Title: Human A549-ACE2 cell proteome: SARS-CoV-2 infection versus mock infection at 6 hours

A549 lung adenocarcinoma cells engineered to express ACE2, the entry receptor for SARS-CoV-2, were infected with SARS-CoV-2 at a multiplicity of infection of 3 or mock-infected. Whole-cell proteomes were compared 6 hours later, an early stage of the viral replication cycle.

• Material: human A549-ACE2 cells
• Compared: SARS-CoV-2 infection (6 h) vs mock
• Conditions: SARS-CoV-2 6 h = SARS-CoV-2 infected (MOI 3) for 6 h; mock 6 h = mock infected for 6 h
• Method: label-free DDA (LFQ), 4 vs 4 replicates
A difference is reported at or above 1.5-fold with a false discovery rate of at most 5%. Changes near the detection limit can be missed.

Of 4965 proteins compared, 7 were higher and 3 lower in “SARS-CoV-2 6 h” than in “mock 6 h”.

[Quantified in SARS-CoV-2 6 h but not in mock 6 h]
• Nucleoprotein (N) [P0DTC9]  4/4 replicates
• Spike glycoprotein (S) [P0DTC2]  4/4 replicates
• ORF9b protein (9b) [P0DTD2]  4/4 replicates
• Replicase polyprotein 1ab (rep) [P0DTD1]  4/4 replicates
• Membrane protein (M) [P0DTC5]  4/4 replicates
• ORF7a protein (7a) [P0DTC7]  4/4 replicates
• ORF3a protein (3a) [P0DTC3]  4/4 replicates

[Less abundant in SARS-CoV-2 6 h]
• Programmed cell death protein 4 (PDCD4) [Q53EL6]  2-fold, 4/4 agree
• Mortality factor 4-like protein 2 (MORF4L2) [Q15014]  1.7-fold, 4/4 agree
• Ubiquitin-like protein 5 (UBL5) [Q9BZL1]  1.6-fold, 4/4 agree

At this early time, most differences are viral proteins: structural (N, S, M), accessory (ORF9b, ORF7a, ORF3a) and the replicase polyprotein. The presence of replicase and accessory proteins shows that viral translation is under way. A few host proteins also shift, such as PDCD4, which is about twofold lower.